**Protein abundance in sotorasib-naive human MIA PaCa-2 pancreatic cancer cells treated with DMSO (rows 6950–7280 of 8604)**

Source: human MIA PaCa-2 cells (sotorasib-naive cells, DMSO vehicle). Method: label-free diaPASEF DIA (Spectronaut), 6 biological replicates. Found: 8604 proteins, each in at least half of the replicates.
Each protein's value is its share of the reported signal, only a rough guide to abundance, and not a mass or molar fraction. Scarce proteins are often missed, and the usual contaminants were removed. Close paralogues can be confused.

| Symbol | Accession | Description | Abundance (ppm) |
| --- | --- | --- | --- |
| ELMO3 | Q96BJ8 | Engulfment and cell motility protein 3 | 4.3 |
| SENP5 | Q96HI0 | Sentrin-specific protease 5 | 4.3 |
| STIM2 | Q9P246 | Stromal interaction molecule 2 | 4.3 |
| AP4B1 | Q9Y6B7 | AP-4 complex subunit beta-1 | 4.3 |
| MAPKAP1 | Q9BPZ7 | Target of rapamycin complex 2 subunit MAPKAP1 | 4.3 |
| GM2A | P17900 | Ganglioside GM2 activator | 4.3 |
| CNOT6 | Q9ULM6 | CCR4-NOT transcription complex subunit 6 | 4.3 |
| DONSON | Q9NYP3 | Protein downstream neighbor of Son | 4.3 |
| DENND5A | Q6IQ26 | DENN domain-containing protein 5A | 4.3 |
| ELAC1 | Q9H777 | Zinc phosphodiesterase ELAC protein 1 | 4.3 |
| MLLT11 | Q13015 | Protein AF1q | 4.3 |
| CACHD1 | Q5VU97 | VWFA and cache domain-containing protein 1 | 4.3 |
| CCND1 | P24385 | G1/S-specific cyclin-D1 | 4.3 |
| USP20 | Q9Y2K6 | Ubiquitin carboxyl-terminal hydrolase 20 | 4.3 |
| NIN | Q8N4C6 | Ninein | 4.3 |
| CEACAM5 | P06731 | Cell adhesion molecule CEACAM5 | 4.3 |
| THSD1 | Q9NS62 | Thrombospondin type-1 domain-containing protein 1 | 4.3 |
| GALNT6 | Q8NCL4 | Polypeptide N-acetylgalactosaminyltransferase 6 | 4.3 |
| FAAH | O00519 | Fatty-acid amide hydrolase 1 | 4.3 |
| NEBL | O76041 | Nebulette | 4.3 |
| GDF15 | Q99988 | Growth/differentiation factor 15 | 4.3 |
| TOMM40L | Q969M1 | Mitochondrial import receptor subunit TOM40B | 4.3 |
| LPIN3 | Q9BQK8 | Phosphatidate phosphatase LPIN3 | 4.3 |
| LRP4 | O75096 | Low-density lipoprotein receptor-related protein 4 | 4.3 |
| ATF6 | P18850 | Cyclic AMP-dependent transcription factor ATF-6 alpha | 4.3 |
| UPF3A | Q9H1J1 | Regulator of nonsense transcripts 3A | 4.3 |
| GNPTG | Q9UJJ9 | N-acetylglucosamine-1-phosphotransferase subunit gamma | 4.3 |
| TCEA2 | Q15560 | Transcription elongation factor A protein 2 | 4.3 |
| C3orf33 | Q6P1S2 | Protein C3orf33 | 4.3 |
| CDIN1 | Q9Y2V0 | CDAN1-interacting nuclease 1 | 4.3 |
| ABL2 | P42684 | Tyrosine-protein kinase ABL2 | 4.3 |
| DCLK1 | O15075 | Serine/threonine-protein kinase DCLK1 | 4.3 |
| MANEAL | Q5VSG8 | Glycoprotein endo-alpha-1,2-mannosidase-like protein | 4.3 |
| PRR14L | Q5THK1 | Protein PRR14L | 4.3 |
| TNFAIP8 | O95379 | Tumor necrosis factor alpha-induced protein 8 | 4.3 |
| TRIM39-RPP21 | A0A096LP39 | Ribonuclease P protein subunit p21 | 4.3 |
| TM7SF2 | O76062 | Delta(14)-sterol reductase TM7SF2 | 4.3 |
| ANKRD13A | Q8IZ07 | Ankyrin repeat domain-containing protein 13A | 4.2 |
| ATG14 | Q6ZNE5 | Beclin 1-associated autophagy-related key regulator | 4.2 |
| RXYLT1 | Q9Y2B1 | Ribitol-5-phosphate xylosyltransferase 1 | 4.2 |
| ABRAXAS1 | Q6UWZ7 | BRCA1-A complex subunit Abraxas 1 | 4.2 |
| MPP7 | Q5T2T1 | MAGUK p55 subfamily member 7 | 4.2 |
| CEP44 | Q9C0F1 | Centrosomal protein of 44 kDa | 4.2 |
| SGTB | Q96EQ0 | Small glutamine-rich tetratricopeptide repeat-containing protein beta | 4.2 |
| ALG12 | Q9BV10 | Dol-P-Man:Man(7)GlcNAc(2)-PP-Dol alpha-1,6-mannosyltransferase | 4.2 |
| TGFBR3 | Q03167 | Transforming growth factor beta receptor type 3 | 4.2 |
| ACY3 | Q96HD9 | N-acyl-aromatic-L-amino acid amidohydrolase (carboxylate-forming) | 4.2 |
| MRTFB | Q9ULH7 | Myocardin-related transcription factor B | 4.2 |
| TDP1 | Q9NUW8 | Tyrosyl-DNA phosphodiesterase 1 | 4.2 |
| FBXO2 | Q9UK22 | F-box only protein 2 | 4.2 |
| CENPN | Q96H22 | Centromere protein N | 4.2 |
| NARF | Q9UHQ1 | Nuclear prelamin A recognition factor | 4.2 |
| COX7B | P24311 | Cytochrome c oxidase subunit 7B, mitochondrial | 4.2 |
| AEN | Q8WTP8 | Apoptosis-enhancing nuclease | 4.2 |
| C3 | P01024 | Complement C3 | 4.2 |
| CENPK | Q9BS16 | Centromere protein K | 4.2 |
| CAMSAP3 | Q9P1Y5 | Calmodulin-regulated spectrin-associated protein 3 | 4.2 |
| UBOX5 | O94941 | RING finger protein 37 | 4.2 |
| ODF2 | Q5BJF6 | Outer dense fiber protein 2 | 4.2 |
| ZNF142 | P52746 | Zinc finger protein 142 | 4.2 |
| SLC46A3 | Q7Z3Q1 | Lysosomal proton-coupled steroid conjugate and bile acid symporter SLC46A3 | 4.2 |
| GLS2 | Q9UI32 | Glutaminase liver isoform, mitochondrial | 4.2 |
| SLC9A8 | Q9Y2E8 | Sodium/hydrogen exchanger 8 | 4.2 |
| TNFAIP2 | Q03169 | Tumor necrosis factor alpha-induced protein 2 | 4.2 |
| LSM10 | Q969L4 | U7 snRNA-associated Sm-like protein LSm10 | 4.2 |
| SDC1 | P18827 | Syndecan-1 | 4.2 |
| B4GALT5 | O43286 | Beta-1,4-galactosyltransferase 5 | 4.2 |
| SERINC5 | Q86VE9 | Serine incorporator 5 | 4.2 |
| GORASP1 | Q9BQQ3 | Golgi reassembly-stacking protein 1 | 4.2 |
| NECTIN3 | Q9NQS3 | Nectin-3 | 4.2 |
| MFSD12 | Q6NUT3 | Major facilitator superfamily domain-containing protein 12 | 4.2 |
| AP5M1 | Q9H0R1 | AP-5 complex subunit mu-1 | 4.2 |
| NCOA3 | Q9Y6Q9 | Nuclear receptor coactivator 3 | 4.2 |
| TRIM65 | Q6PJ69 | E3 ubiquitin-protein ligase TRIM65 | 4.2 |
| HYI | Q5T013 | Putative hydroxypyruvate isomerase | 4.2 |
| DPYD | Q12882 | Dihydropyrimidine dehydrogenase [NADP(+)] | 4.2 |
| MAGED1 | Q9Y5V3 | Melanoma-associated antigen D1 | 4.2 |
| ABL1 | P00519 | Tyrosine-protein kinase ABL1 | 4.1 |
| EPS8L1 | Q8TE68 | Epidermal growth factor receptor kinase substrate 8-like protein 1 | 4.1 |
| TRIM47 | Q96LD4 | E3 ubiquitin-protein ligase TRIM47 | 4.1 |
| SULT1A1 | P50225 | Sulfotransferase 1A1 | 4.1 |
| PIK3C2B | O00750 | Phosphatidylinositol 4-phosphate 3-kinase C2 domain-containing subunit beta | 4.1 |
| MAF1 | Q9H063 | Repressor of RNA polymerase III transcription MAF1 homolog | 4.1 |
| BAG1 | Q99933 | BAG family molecular chaperone regulator 1 | 4.1 |
| EBAG9 | O00559 | Receptor-binding cancer antigen expressed on SiSo cells | 4.1 |
| SNAPC2 | Q13487 | snRNA-activating protein complex subunit 2 | 4.1 |
| TRIM72 | Q6ZMU5 | Tripartite motif-containing protein 72 | 4.1 |
| ELF1 | P32519 | ETS-related transcription factor Elf-1 | 4.1 |
| TRERF1 | Q96PN7 | Transcriptional-regulating factor 1 | 4.1 |
| SCYL3 | Q8IZE3 | Protein-associating with the carboxyl-terminal domain of ezrin | 4.1 |
| TMEM161B | Q8NDZ6 | Transmembrane protein 161B | 4.1 |
| AHDC1 | Q5TGY3 | Transcription factor Gibbin | 4.1 |
| KHK | P50053 | Ketohexokinase | 4.1 |
| ZNF512B | Q96KM6 | Zinc finger protein 512B | 4.1 |
| FAM111A | Q96PZ2 | Serine protease FAM111A | 4.1 |
| ADNP2 | Q6IQ32 | Activity-dependent neuroprotector homeobox protein 2 | 4.1 |
| DOT1L | Q8TEK3 | Histone-lysine N-methyltransferase, H3 lysine-79 specific | 4.1 |
| PGAP1 | Q75T13 | GPI inositol-deacylase | 4.1 |
| GMIP | Q9P107 | GEM-interacting protein | 4.1 |
| ATP11C | Q8NB49 | Phospholipid-transporting ATPase IG | 4.1 |
| SLC26A6 | Q9BXS9 | Solute carrier family 26 member 6 | 4.1 |
| ABHD17C | Q6PCB6 | Alpha/beta hydrolase domain-containing protein 17C | 4.1 |
| CDT1 | Q9H211 | DNA replication factor Cdt1 | 4.1 |
| NFKBIL1 | Q9UBC1 | NF-kappa-B inhibitor-like protein 1 | 4.1 |
| KCNAB2 | Q13303 | Voltage-gated potassium channel subunit beta-2 | 4.1 |
| CHD5 | Q8TDI0 | Chromodomain-helicase-DNA-binding protein 5 | 4.1 |
| DFFB | O76075 | DNA fragmentation factor subunit beta | 4.1 |
| RALBP1 | Q15311 | RalA-binding protein 1 | 4.1 |
| HERC1 | Q15751 | Probable E3 ubiquitin-protein ligase HERC1 | 4.1 |
| CST4 | P01036 | Cystatin-S | 4.1 |
| EPG5 | Q9HCE0 | Ectopic P granules protein 5 homolog | 4.1 |
| SH2B1 | Q9NRF2 | SH2B adapter protein 1 | 4.1 |
| TXNRD3 | Q86VQ6 | Thioredoxin reductase 3 | 4.1 |
| PDLIM3 | Q53GG5 | PDZ and LIM domain protein 3 | 4.1 |
| DVL1 | O14640 | Segment polarity protein dishevelled homolog DVL-1 | 4.1 |
| FAM117B | Q6P1L5 | Protein FAM117B | 4.1 |
| FBXL8 | Q96CD0 | F-box/LRR-repeat protein 8 | 4 |
| UQCC4 | Q4G0I0 | Ubiquinol-cytochrome c reductase complex assembly factor 4 | 4 |
| SHFL | Q9NUL5 | Shiftless antiviral inhibitor of ribosomal frameshifting protein | 4 |
| ZSWIM8 | A7E2V4 | Zinc finger SWIM domain-containing protein 8 | 4 |
| DENND1A | Q8TEH3 | DENN domain-containing protein 1A | 4 |
| FEM1B | Q9UK73 | Protein fem-1 homolog B | 4 |
| ASXL2 | Q76L83 | Putative Polycomb group protein ASXL2 | 4 |
| DMXL2 | Q8TDJ6 | DmX-like protein 2 | 4 |
| MMP15 | P51511 | Matrix metalloproteinase-15 | 4 |
| ABCD4 | O14678 | Lysosomal cobalamin transporter ABCD4 | 4 |
| CYP2U1 | Q7Z449 | Cytochrome P450 2U1 | 4 |
| PPRC1 | Q5VV67 | Peroxisome proliferator-activated receptor gamma coactivator-related protein 1 | 4 |
| CFAP410 | O43822 | Cilia- and flagella-associated protein 410 | 4 |
| REEP3 | Q6NUK4 | Receptor expression-enhancing protein 3 | 4 |
| SKA2 | Q8WVK7 | Spindle and kinetochore-associated protein 2 | 4 |
| ARHGAP21 | A0A805TBS0 | Rho GTPase activating protein 21 | 4 |
| SAYSD1 | Q9NPB0 | SAYSvFN domain-containing protein 1 | 4 |
| ZNF121 | P58317 | Zinc finger protein 121 | 4 |
| SETD9 | Q8NE22 | SET domain-containing protein 9 | 4 |
| ARHGAP32 | A7KAX9 | Rho GTPase-activating protein 32 | 4 |
| CUEDC1 | Q9NWM3 | CUE domain-containing protein 1 | 4 |
| ARL6 | Q9H0F7 | ADP-ribosylation factor-like protein 6 | 4 |
| FBRS | J3KNZ9 | Fibrosin | 4 |
| TRMT10A | Q8TBZ6 | tRNA methyltransferase 10 homolog A | 4 |
| PLSCR1 | O15162 | Phospholipid scramblase 1 | 4 |
| SCRN2 | Q96FV2 | Secernin-2 | 4 |
| SLC3A1 | Q07837 | Amino acid transporter heavy chain SLC3A1 | 4 |
| MTSS2 | Q765P7 | Protein MTSS 2 | 4 |
| C2CD2 | Q9Y426 | C2 domain-containing protein 2 | 4 |
| VSTM2L | Q96N03 | V-set and transmembrane domain-containing protein 2-like protein | 4 |
| ZNF655 | Q8N720 | Zinc finger protein 655 | 4 |
| ZNF414 | Q96IQ9 | Zinc finger protein 414 | 4 |
| CLDN4 | O14493 | Claudin-4 | 4 |
| ETFRF1 | Q6IPR1 | Electron transfer flavoprotein regulatory factor 1 | 4 |
| GAS6 | Q14393 | Growth arrest-specific protein 6 | 4 |
| STYX | Q8WUJ0 | Serine/threonine/tyrosine-interacting protein | 4 |
| C19orf12 | Q9NSK7 | Protein C19orf12 | 4 |
| GNG4 | P50150 | Guanine nucleotide-binding protein G(I)/G(S)/G(O) subunit gamma-4 | 4 |
| VPS37A | Q8NEZ2 | Vacuolar protein sorting-associated protein 37A | 4 |
| SSX2IP | Q9Y2D8 | Afadin- and alpha-actinin-binding protein | 4 |
| FBH1 | Q8NFZ0 | F-box DNA helicase 1 | 4 |
| ZHX1 | Q9UKY1 | Zinc fingers and homeoboxes protein 1 | 4 |
| ASCL2 | Q99929 | Achaete-scute homolog 2 | 4 |
| SLFN5 | Q08AF3 | Schlafen family member 5 | 4 |
| MKNK1 | Q9BUB5 | MAP kinase-interacting serine/threonine-protein kinase 1 | 4 |
| MSL2 | Q9HCI7 | E3 ubiquitin-protein ligase MSL2 | 4 |
| PRUNE1 | Q86TP1 | Exopolyphosphatase PRUNE1 | 4 |
| RAD54L2 | Q9Y4B4 | Helicase ARIP4 | 4 |
| LRATD2 | Q96KN1 | Protein LRATD2 | 4 |
| ARHGEF17 | Q96PE2 | Rho guanine nucleotide exchange factor 17 | 3.9 |
| MON1A | Q86VX9 | Vacuolar fusion protein MON1 homolog A | 3.9 |
| CUL9 | Q8IWT3 | Cullin-9 | 3.9 |
| PDE3B | Q13370 | cGMP-inhibited 3',5'-cyclic phosphodiesterase 3B | 3.9 |
| SORT1 | Q99523 | Sortilin | 3.9 |
| COBLL1 | Q53SF7 | Cordon-bleu protein-like 1 | 3.9 |
| P2RX4 | Q99571 | P2X purinoceptor 4 | 3.9 |
| ERN2 | Q76MJ5 | Serine/threonine-protein kinase/endoribonuclease IRE2 | 3.9 |
| TSPAN6 | O43657 | Tetraspanin-6 | 3.9 |
| NUDT14 | O95848 | Uridine diphosphate glucose pyrophosphatase NUDT14 | 3.9 |
| BCL2L14 | Q9BZR8 | Apoptosis facilitator Bcl-2-like protein 14 | 3.9 |
| NEB | P20929 | Nebulin | 3.9 |
| NDST1 | P52848 | Bifunctional heparan sulfate N-deacetylase/N-sulfotransferase 1 | 3.9 |
| RAET1G | Q6H3X3 | UL-16 binding protein 5 | 3.9 |
| NEURL4 | Q96JN8 | Neuralized-like protein 4 | 3.9 |
| EPC2 | Q52LR7 | Enhancer of polycomb homolog 2 | 3.9 |
| CLRN3 | Q8NCR9 | Clarin-3 | 3.9 |
| RIC8B | Q9NVN3 | Chaperone Ric-8B | 3.9 |
| PEX10 | O60683 | Peroxisome biogenesis factor 10 | 3.9 |
| KBTBD6 | Q86V97 | Kelch repeat and BTB domain-containing protein 6 | 3.9 |
| TEPSIN | A0A1B0GV70 | TEPSIN adaptor related protein complex 4 accessory protein | 3.9 |
| PMS1 | P54277 | PMS1 protein homolog 1 | 3.9 |
| USP12 | O75317 | Ubiquitin carboxyl-terminal hydrolase 12 | 3.9 |
| RNF139 | Q8WU17 | E3 ubiquitin-protein ligase RNF139 | 3.9 |
| NKAPD1 | Q6ZUT1 | Uncharacterized protein NKAPD1 | 3.9 |
| HMGA2 | P52926 | High mobility group protein HMGI-C | 3.9 |
| ELF2 | Q15723 | ETS-related transcription factor Elf-2 | 3.9 |
| POLK | Q9UBT6 | DNA polymerase kappa | 3.9 |
| DHRS13 | Q6UX07 | Dehydrogenase/reductase SDR family member 13 | 3.9 |
| RIPK3 | Q9Y572 | Receptor-interacting serine/threonine-protein kinase 3 | 3.9 |
| SEMA4B | Q9NPR2 | Semaphorin-4B | 3.9 |
| TNRC6B | Q9UPQ9 | Trinucleotide repeat-containing gene 6B protein | 3.9 |
| ICOSLG | O75144 | ICOS ligand | 3.9 |
| ZNF316 | A6NFI3 | Zinc finger protein 316 | 3.9 |
| MIB2 | Q96AX9 | E3 ubiquitin-protein ligase MIB2 | 3.9 |
| KANSL1 | Q7Z3B3 | KAT8 regulatory NSL complex subunit 1 | 3.8 |
| MARCHF7 | Q9H992 | E3 ubiquitin-protein ligase MARCHF7 | 3.8 |
| CTTNBP2NL | Q9P2B4 | CTTNBP2 N-terminal-like protein | 3.8 |
| PCBP4 | P57723 | Poly(rC)-binding protein 4 | 3.8 |
| BORCS8 | Q96FH0 | BLOC-1-related complex subunit 8 | 3.8 |
| BICDL2 | A1A5D9 | BICD family-like cargo adapter 2 | 3.8 |
| TMEM102 | Q8N9M5 | Transmembrane protein 102 | 3.8 |
| CIC | Q96RK0 | Protein capicua homolog | 3.8 |
| ITGA1 | P56199 | Integrin alpha-1 | 3.8 |
| FUNDC1 | Q8IVP5 | FUN14 domain-containing protein 1 | 3.8 |
| TTC7B | Q86TV6 | Tetratricopeptide repeat protein 7B | 3.8 |
| MYO5C | Q9NQX4 | Unconventional myosin-Vc | 3.8 |
| NOTCH1 | P46531 | Neurogenic locus notch homolog protein 1 | 3.8 |
| B4E1Z4 | B4E1Z4 | Complement C2 | 3.8 |
| PXK | Q7Z7A4 | PX domain-containing protein kinase-like protein | 3.8 |
| EEF1AKMT2 | Q5JPI9 | EEF1A lysine methyltransferase 2 | 3.8 |
| FOSL1 | P15407 | Fos-related antigen 1 | 3.8 |
| CKM | P06732 | Creatine kinase M-type | 3.8 |
| ZSWIM1 | Q9BR11 | Zinc finger SWIM domain-containing protein 1 | 3.8 |
| UGGT2 | Q9NYU1 | UDP-glucose:glycoprotein glucosyltransferase 2 | 3.8 |
| LMF1 | Q96S06 | Lipase maturation factor 1 | 3.8 |
| SSBP4 | Q9BWG4 | Single-stranded DNA-binding protein 4 | 3.8 |
| FAM120C | F8W881 | Family with sequence similarity 120C | 3.8 |
| SGK1 | O00141 | Serine/threonine-protein kinase Sgk1 | 3.8 |
| TASP1 | Q9H6P5 | Threonine aspartase 1 | 3.8 |
| TNIP1 | Q15025 | TNFAIP3-interacting protein 1 | 3.8 |
| ALMS1 | Q8TCU4 | Centrosome-associated protein ALMS1 | 3.8 |
| ZBTB40 | Q9NUA8 | Zinc finger and BTB domain-containing protein 40 | 3.8 |
| SUPT20H | Q8NEM7 | Transcription factor SPT20 homolog | 3.8 |
| SIAH1 | Q8IUQ4 | E3 ubiquitin-protein ligase SIAH1 | 3.8 |
| TLL2 | Q9Y6L7 | Tolloid-like protein 2 | 3.8 |
| CDKN1B | P46527 | Cyclin-dependent kinase inhibitor 1B | 3.8 |
| TSEN2 | Q8NCE0 | tRNA-splicing endonuclease subunit Sen2 | 3.8 |
| SPRYD3 | Q8NCJ5 | SPRY domain-containing protein 3 | 3.8 |
| TMEM222 | Q9H0R3 | Transmembrane protein 222 | 3.8 |
| ZNF460 | Q14592 | Zinc finger protein 460 | 3.8 |
| MCTP2 | Q6DN12 | Multiple C2 and transmembrane domain-containing protein 2 | 3.8 |
| FBXO44 | Q9H4M3 | F-box only protein 44 | 3.8 |
| PALM3 | A0A590UJ36 | Paralemmin 3 | 3.8 |
| WTIP | A6NIX2 | Wilms tumor protein 1-interacting protein | 3.8 |
| KCTD15 | Q96SI1 | BTB/POZ domain-containing protein KCTD15 | 3.8 |
| GAL | P22466 | Galanin peptides | 3.7 |
| SLC38A10 | Q9HBR0 | Solute carrier family 38 member 10 | 3.7 |
| SKA1 | Q96BD8 | SKA complex subunit 1 | 3.7 |
| KHNYN | O15037 | Protein KHNYN | 3.7 |
| DYNC2H1 | Q8NCM8 | Cytoplasmic dynein 2 heavy chain 1 | 3.7 |
| LNX2 | Q8N448 | Ligand of Numb protein X 2 | 3.7 |
| TRPM4 | Q8TD43 | Transient receptor potential cation channel subfamily M member 4 | 3.7 |
| RAD17 | O75943 | Cell cycle checkpoint protein RAD17 | 3.7 |
| ZNF845 | Q96IR2 | Zinc finger protein 845 | 3.7 |
| ZC3H3 | Q8IXZ2 | Zinc finger CCCH domain-containing protein 3 | 3.7 |
| RCCD1 | A6NED2 | RCC1 domain-containing protein 1 | 3.7 |
| BMPR2 | Q13873 | Bone morphogenetic protein receptor type-2 | 3.7 |
| ZER1 | Q7Z7L7 | Protein zer-1 homolog | 3.7 |
| PLAU | P00749 | Urokinase-type plasminogen activator | 3.7 |
| SLC39A6 | Q13433 | Zinc transporter ZIP6 | 3.7 |
| CDK5RAP2 | Q96SN8 | CDK5 regulatory subunit-associated protein 2 | 3.7 |
| KAT6B | Q8WYB5 | Histone acetyltransferase KAT6B | 3.7 |
| PLEKHA7 | Q6IQ23 | Pleckstrin homology domain-containing family A member 7 | 3.7 |
| NADK | O95544 | NAD kinase | 3.7 |
| ABAT | P80404 | 4-aminobutyrate aminotransferase, mitochondrial | 3.7 |
| GPSM2 | P81274 | G-protein-signaling modulator 2 | 3.7 |
| MAP4K3 | Q8IVH8 | Mitogen-activated protein kinase kinase kinase kinase 3 | 3.7 |
| MOCOS | Q96EN8 | Molybdenum cofactor sulfurase | 3.7 |
| DUSP9 | Q99956 | Dual specificity protein phosphatase 9 | 3.7 |
| SLC35C2 | Q9NQQ7 | Solute carrier family 35 member C2 | 3.7 |
| F2RL1 | P55085 | Proteinase-activated receptor 2 | 3.7 |
| SIDT2 | Q8NBJ9 | SID1 transmembrane family member 2 | 3.7 |
| SLC22A5 | O76082 | Organic cation/carnitine transporter 2 | 3.7 |
| KLF5 | Q13887 | Krueppel-like factor 5 | 3.7 |
| SELENOS | Q9BQE4 | Selenoprotein S | 3.7 |
| BOD1 | Q96IK1 | Biorientation of chromosomes in cell division protein 1 | 3.7 |
| S100A9 | P06702 | Protein S100-A9 | 3.7 |
| DIPK2A | Q8NDZ4 | Divergent protein kinase domain 2A | 3.7 |
| MAP2K6 | P52564 | Dual specificity mitogen-activated protein kinase kinase 6 | 3.7 |
| MAPKAPK5 | Q8IW41 | MAP kinase-activated protein kinase 5 | 3.7 |
| NRROS | Q86YC3 | Transforming growth factor beta activator LRRC33 | 3.7 |
| GLUL | P15104 | Glutamine synthetase | 3.7 |
| TTC39A | Q5SRH9 | Tetratricopeptide repeat protein 39A | 3.7 |
| ZNF714 | Q96N38 | Zinc finger protein 714 | 3.7 |
| CDC26 | Q8NHZ8 | Anaphase-promoting complex subunit CDC26 | 3.6 |
| RBL2 | Q08999 | Retinoblastoma-like protein 2 | 3.6 |
| MAN2B2 | Q9Y2E5 | Epididymis-specific alpha-mannosidase | 3.6 |
| C4orf33 | Q8N1A6 | UPF0462 protein C4orf33 | 3.6 |
| SLC9A1 | P19634 | Sodium/hydrogen exchanger 1 | 3.6 |
| ZBTB9 | Q96C00 | Zinc finger and BTB domain-containing protein 9 | 3.6 |
| JPH1 | Q9HDC5 | Junctophilin-1 | 3.6 |
| A0A494C100 | A0A494C100 | DNA helicase | 3.6 |
| IFIT1 | P09914 | Antiviral innate immune response effector IFIT1 | 3.6 |
| MNX1 | P50219 | Motor neuron and pancreas homeobox protein 1 | 3.6 |
| PUS10 | Q3MIT2 | tRNA pseudouridine synthase Pus10 | 3.6 |
| CAVIN3 | Q969G5 | Caveolae-associated protein 3 | 3.6 |
| MGAT3 | Q09327 | Beta-1,4-mannosyl-glycoprotein 4-beta-N-acetylglucosaminyltransferase | 3.6 |
| DGKQ | P52824 | Diacylglycerol kinase theta | 3.6 |
| KCTD3 | Q9Y597 | BTB/POZ domain-containing protein KCTD3 | 3.6 |
| PTOV1 | Q86YD1 | Prostate tumor-overexpressed gene 1 protein | 3.6 |
| UNK | Q9C0B0 | RING finger protein unkempt homolog | 3.6 |
| CHD6 | Q8TD26 | Chromodomain-helicase-DNA-binding protein 6 | 3.6 |
| C4A | P0C0L4 | Complement C4-A | 3.6 |
| SMPDL3A | Q92484 | Cyclic GMP-AMP phosphodiesterase SMPDL3A | 3.6 |
| DPY19L3 | Q6ZPD9 | Protein C-mannosyl-transferase DPY19L3 | 3.6 |
| FBXL15 | Q9H469 | F-box/LRR-repeat protein 15 | 3.6 |
| NCR3LG1 | Q68D85 | Natural cytotoxicity triggering receptor 3 ligand 1 | 3.6 |
| DIS3L | Q8TF46 | DIS3-like exonuclease 1 | 3.6 |
| SATB1 | Q01826 | DNA-binding protein SATB1 | 3.6 |
| RHOBTB3 | O94955 | Rho-related BTB domain-containing protein 3 | 3.6 |
| RAB3IL1 | Q8TBN0 | Guanine nucleotide exchange factor for Rab-3A | 3.6 |
| ZDHHC6 | Q9H6R6 | Palmitoyltransferase ZDHHC6 | 3.6 |
| GALNT10 | Q86SR1 | Polypeptide N-acetylgalactosaminyltransferase 10 | 3.6 |
| ZNRF2 | Q8NHG8 | E3 ubiquitin-protein ligase ZNRF2 | 3.6 |
| AKTIP | Q9H8T0 | AKT-interacting protein | 3.6 |
| FBXW9 | Q5XUX1 | F-box/WD repeat-containing protein 9 | 3.6 |
| PPP1R3D | O95685 | Protein phosphatase 1 regulatory subunit 3D | 3.6 |
| PHEX | P78562 | Phosphate-regulating neutral endopeptidase PHEX | 3.6 |
| PDK2 | Q15119 | [Pyruvate dehydrogenase (acetyl-transferring)] kinase isozyme 2, mitochondrial | 3.6 |
| DNAJB2 | P25686 | DnaJ homolog subfamily B member 2 | 3.6 |
| CDH3 | P22223 | Cadherin-3 | 3.6 |
| WDR24 | Q96S15 | GATOR2 complex protein WDR24 | 3.6 |
| TRAM2 | Q15035 | Translocating chain-associated membrane protein 2 | 3.6 |
| RLF | Q13129 | Zinc finger protein Rlf | 3.6 |
| SLC16A10 | Q8TF71 | Monocarboxylate transporter 10 | 3.6 |
| ELOVL7 | A1L3X0 | Very long chain fatty acid elongase 7 | 3.6 |
| SLC2A12 | Q8TD20 | Solute carrier family 2, facilitated glucose transporter member 12 | 3.6 |
| AKR1C4 | P17516 | Aldo-keto reductase family 1 member C4 | 3.6 |
| FAM83E | Q2M2I3 | Protein FAM83E | 3.6 |
| BPGM | P07738 | Bisphosphoglycerate mutase | 3.6 |
| QNG1 | Q5T6V5 | Queuosine 5'-phosphate N-glycosylase/hydrolase | 3.6 |
| ORMDL2 | Q53FV1 | ORM1-like protein 2 | 3.6 |
| TCIRG1 | Q13488 | V-type proton ATPase 116 kDa subunit a 3 | 3.6 |
| CDR2 | Q01850 | Cerebellar degeneration-related protein 2 | 3.6 |
| STRIP2 | Q9ULQ0 | Striatin-interacting protein 2 | 3.6 |